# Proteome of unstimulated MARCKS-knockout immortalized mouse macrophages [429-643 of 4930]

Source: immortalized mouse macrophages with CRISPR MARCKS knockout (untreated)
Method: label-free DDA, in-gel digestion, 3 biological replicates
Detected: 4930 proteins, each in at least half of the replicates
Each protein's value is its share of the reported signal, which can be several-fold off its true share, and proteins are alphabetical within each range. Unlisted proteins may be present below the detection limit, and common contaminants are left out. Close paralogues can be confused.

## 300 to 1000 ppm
Abce1 (ATP-binding cassette sub-family E member 1); Abhd12 (Lysophosphatidylserine lipase ABHD12); Acaa1a (3-ketoacyl-CoA thiolase A, peroxisomal); Acaca (Acetyl-CoA carboxylase 1); Acat1 (Acetyl-CoA acetyltransferase, mitochondrial); Actn1 (Alpha-actinin-1); Aldh18a1 (Delta-1-pyrroline-5-carboxylate synthase); Aldh9a1 (4-trimethylaminobutyraldehyde dehydrogenase); Anp32a (Acidic leucine-rich nuclear phosphoprotein 32 family member A); Anp32b (Acidic leucine-rich nuclear phosphoprotein 32 family member B); Anpep (Aminopeptidase N); Apex1 (DNA repair nuclease/redox regulator APEX1); Api5 (Apoptosis inhibitor 5); Arl8b (ADP-ribosylation factor-like protein 8B); Arpc1b (Actin-related protein 2/3 complex subunit 1B); Arpc3 (Actin-related protein 2/3 complex subunit 3); Atp5pb (ATP synthase peripheral stalk subunit b, mitochondrial); Atp5pd (ATP synthase peripheral stalk subunit d, mitochondrial); Bzw1 (eIF5-mimic protein 2); Bzw2 (eIF5-mimic protein 1).
Calm2 (Calmodulin-2); Capza2 (F-actin-capping protein subunit alpha-2); Cdc37 (Hsp90 co-chaperone Cdc37); Cebpz (CCAAT/enhancer-binding protein zeta); Chd4 (Chromodomain-helicase-DNA-binding protein 4); Cherp (Calcium homeostasis endoplasmic reticulum protein); Ckap5 (Cytoskeleton-associated protein 5); Cluh (Clustered mitochondria protein homolog); Coro1c (Coronin-1C); Ctps1 (CTP synthase 1); Ctsb (Cathepsin B); Cul2 (Cullin-2); Cycs (Cytochrome c, somatic); Cyfip1 (Cytoplasmic FMR1-interacting protein 1); Ddb1 (DNA damage-binding protein 1); Ddx6 (Probable ATP-dependent RNA helicase DDX6); Dkc1 (H/ACA ribonucleoprotein complex subunit DKC1); Dld (Dihydrolipoyl dehydrogenase, mitochondrial); Dlst (Dihydrolipoyllysine-residue succinyltransferase component of 2-oxoglutarate dehydrogenase complex, mitochondrial); Ecpas (Proteasome adapter and scaffold protein ECM29).
Ehd4 (EH domain-containing protein 4); Eif2s2 (Eukaryotic translation initiation factor 2 subunit 2); Eif3d (Eukaryotic translation initiation factor 3 subunit D); Eif3f (Eukaryotic translation initiation factor 3 subunit F); Eif3j1 (Eukaryotic translation initiation factor 3 subunit J-A); Elavl1 (ELAV-like protein 1); Elp1 (Elongator complex protein 1); Epn1 (Epsin-1); Etf1 (Eukaryotic peptide chain release factor subunit 1); Etfb (Electron transfer flavoprotein subunit beta); Farsa (Phenylalanine--tRNA ligase alpha subunit); Farsb (Phenylalanine--tRNA ligase beta subunit); Fdps (Farnesyl pyrophosphate synthase); Fen1 (Flap endonuclease 1); Fkbp1a (Peptidyl-prolyl cis-trans isomerase FKBP1A); Fus (RNA-binding protein FUS); Gclm (Glutamate--cysteine ligase regulatory subunit); Glrx3 (Glutaredoxin-3); Gmps (GMP synthase [glutamine-hydrolyzing]); Gnai2 (Guanine nucleotide-binding protein G(i) subunit alpha-2).
Gnb2 (Guanine nucleotide-binding protein G(I)/G(S)/G(T) subunit beta-2); Gusb (Beta-glucuronidase); H2az2 (Histone H2A.V); Hadhb (Trifunctional enzyme subunit beta, mitochondrial); Hdlbp (Vigilin); Hint1 (Adenosine 5'-monophosphoramidase HINT1); Hk3 (Hexokinase-3); Hmgb2 (High mobility group protein B2); Hmox1 (Heme oxygenase 1); Hnrnpd (Heterogeneous nuclear ribonucleoprotein D0); Hsd17b12 (Very-long-chain 3-oxoacyl-CoA reductase); Hsd17b4 (Peroxisomal multifunctional enzyme type 2); Idh3a (Isocitrate dehydrogenase [NAD] subunit alpha, mitochondrial); Ifit1 (Antiviral innate immune response effector IFIT1); Inppl1 (Phosphatidylinositol 3,4,5-trisphosphate 5-phosphatase 2); Itgam (Integrin alpha-M); Kpna3 (Importin subunit alpha-4); Lap3 (Cytosol aminopeptidase); Lnpk (Endoplasmic reticulum junction formation protein lunapark); Lrpap1 (Alpha-2-macroglobulin receptor-associated protein).
Lrrc59 (Leucine-rich repeat-containing protein 59); Lyz2 (Lysozyme C-2); Macroh2a1 (Core histone macro-H2A.1); Mapre1 (Microtubule-associated protein RP/EB family member 1); Mars1 (Methionine--tRNA ligase, cytoplasmic); Mat2a (S-adenosylmethionine synthase isoform type-2); Matr3 (Matrin-3); Mcm3 (DNA replication licensing factor MCM3); Mcm7 (DNA replication licensing factor MCM7); Me2 (NAD-dependent malic enzyme, mitochondrial); Mogs (Mannosyl-oligosaccharide glucosidase); Mrpl2 (Large ribosomal subunit protein uL2m); Mtap (S-methyl-5'-thioadenosine phosphorylase); Mvp (Major vault protein); Myl12b (Myosin regulatory light chain 12B); Myl6 (Myosin light polypeptide 6); Myo5a (Unconventional myosin-Va); Ncf2 (Neutrophil cytosol factor 2); Ndufs1 (NADH-ubiquinone oxidoreductase 75 kDa subunit, mitochondrial); Niban2 (Protein Niban 2).
Nop2 (28S rRNA (cytosine-C(5))-methyltransferase); Nop58 (Nucleolar protein 58); Npepps (Puromycin-sensitive aminopeptidase); Nsf (Vesicle-fusing ATPase); Nsfl1c (NSFL1 cofactor p47); Ola1 (Obg-like ATPase 1); P10404 (MLV-related proviral Env polyprotein); Paics (Bifunctional phosphoribosylaminoimidazole carboxylase/phosphoribosylaminoimidazole succinocarboxamide synthetase); Pak2 (Serine/threonine-protein kinase PAK 2); Pbrm1 (Protein polybromo-1); Pebp1 (Phosphatidylethanolamine-binding protein 1); Pfas (Phosphoribosylformylglycinamidine synthase); Pgm1 (Phosphoglucomutase-1); Pitrm1 (Presequence protease, mitochondrial); Pnkp (Bifunctional polynucleotide phosphatase/kinase); Ppa1 (Inorganic pyrophosphatase); Ppp2r5e (Serine/threonine-protein phosphatase 2A 56 kDa regulatory subunit epsilon isoform); Prpf19 (Pre-mRNA-processing factor 19); Psma2 (Proteasome subunit alpha type-2); Psma3 (Proteasome subunit alpha type-3).
Psma4 (Proteasome subunit alpha type-4); Psma6 (Proteasome subunit alpha type-6); Psmb2 (Proteasome subunit beta type-2); Psmc1 (26S proteasome regulatory subunit 4); Psmc3 (26S proteasome regulatory subunit 6A); Psmc6 (26S proteasome regulatory subunit 10B); Psmd12 (26S proteasome non-ATPase regulatory subunit 12); Psmd6 (26S proteasome non-ATPase regulatory subunit 6); Psmd8 (26S proteasome non-ATPase regulatory subunit 8); Psme1 (Proteasome activator complex subunit 1); Psme2 (Proteasome activator complex subunit 2); Puf60 (Poly(U)-binding-splicing factor PUF60); Pycr2 (Pyrroline-5-carboxylate reductase 2); Pygb (Glycogen phosphorylase, brain form); Q8R092 (Protein C1orf43 homolog); Rab1a (Ras-related protein Rab-1A); Ranbp1 (Ran-specific GTPase-activating protein); Rdh11 (Retinol dehydrogenase 11); Rfc4 (Replication factor C subunit 4); Riox2 (Ribosomal oxygenase 2).
Rnpep (Aminopeptidase B); Rpa1 (Replication protein A 70 kDa DNA-binding subunit); Rpap3 (RNA polymerase II-associated protein 3); Rpl10 (Large ribosomal subunit protein uL16); Rpl17 (Large ribosomal subunit protein uL22); Rpl18a (Large ribosomal subunit protein eL20); Rpl22 (Large ribosomal subunit protein eL22); Rpl22l1 (Ribosomal protein eL22-like 1); Rpl23a (Large ribosomal subunit protein uL23); Rpl30 (Large ribosomal subunit protein eL30); Rpl31 (Large ribosomal subunit protein eL31); Rpl34 (Large ribosomal subunit protein eL34); Rpl35a (Large ribosomal subunit protein eL33); Rpl38 (Large ribosomal subunit protein eL38); Rps12 (Small ribosomal subunit protein eS12); Rrm1 (Ribonucleoside-diphosphate reductase large subunit); Rsl1d1 (Ribosomal L1 domain-containing protein 1); Samhd1 (Deoxynucleoside triphosphate triphosphohydrolase SAMHD1); Scly (Selenocysteine lyase); Sdhb (Succinate dehydrogenase [ubiquinone] iron-sulfur subunit, mitochondrial).
Serbp1 (SERPINE1 mRNA-binding protein 1); Sf3a1 (Splicing factor 3A subunit 1); Sgpl1 (Sphingosine-1-phosphate lyase 1); Sil1 (Nucleotide exchange factor SIL1); Slc25a11 (Mitochondrial 2-oxoglutarate/malate carrier protein); Slc25a3 (Solute carrier family 25 member 3); Slc3a2 (Amino acid transporter heavy chain SLC3A2); Smad2 (Mothers against decapentaplegic homolog 2); Smarca5 (SWI/SNF-related matrix-associated actin-dependent regulator of chromatin subfamily A member 5); Smc1a (Structural maintenance of chromosomes protein 1A); Smc4 (Structural maintenance of chromosomes protein 4); Snrpa (U1 small nuclear ribonucleoprotein A); Snx1 (Sorting nexin-1); Snx3 (Sorting nexin-3); Sqor (Sulfide:quinone oxidoreductase, mitochondrial); Srm (Spermidine synthase); Srsf1 (Serine/arginine-rich splicing factor 1); Srsf3 (Serine/arginine-rich splicing factor 3); Srsf6 (Serine/arginine-rich splicing factor 6); Tars1 (Threonine--tRNA ligase 1, cytoplasmic).
Tnpo1 (Transportin-1); Tomm34 (Mitochondrial import receptor subunit TOM34); Top1 (DNA topoisomerase 1); Tpr (Nucleoprotein TPR); Uba2 (SUMO-activating enzyme subunit 2); Ube2v1 (Ubiquitin-conjugating enzyme E2 variant 1); Uggt1 (UDP-glucose:glycoprotein glucosyltransferase 1); Umps (Uridine 5'-monophosphate synthase); Vapa (Vesicle-associated membrane protein-associated protein A); Vps13c (Intermembrane lipid transfer protein VPS13C); Zc3hav1 (Zinc finger CCCH-type antiviral protein 1).

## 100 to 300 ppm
Alyref (THO complex subunit 4); Ampd2 (AMP deaminase 2); Copb2 (Coatomer subunit beta'); Cpne1 (Copine-1); Ctsz (Cathepsin Z); Eif3g (Eukaryotic translation initiation factor 3 subunit G); Gtpbp4 (GTP-binding protein 4); Ipo4 (Importin-4); Kpna2 (Importin subunit alpha-1); Lamp2 (Lysosome-associated membrane glycoprotein 2); Lta4h (Leukotriene A-4 hydrolase); Ogdh (2-oxoglutarate dehydrogenase complex component E1); Padi4 (Protein-arginine deiminase type-4); Pcbp2 (Poly(rC)-binding protein 2); Pck2 (Phosphoenolpyruvate carboxykinase [GTP], mitochondrial); Pgls (6-phosphogluconolactonase); Ppp1ca (Serine/threonine-protein phosphatase PP1-alpha catalytic subunit); Prmt1 (Protein arginine N-methyltransferase 1); Prpf6 (Pre-mRNA-processing factor 6); Ranbp2 (E3 SUMO-protein ligase RanBP2); Snrpb (Small nuclear ribonucleoprotein-associated protein B); Ube2n (Ubiquitin-conjugating enzyme E2 N); Vdac3 (Non-selective voltage-gated ion channel VDAC3); Vma21 (Vacuolar ATPase assembly integral membrane protein Vma21).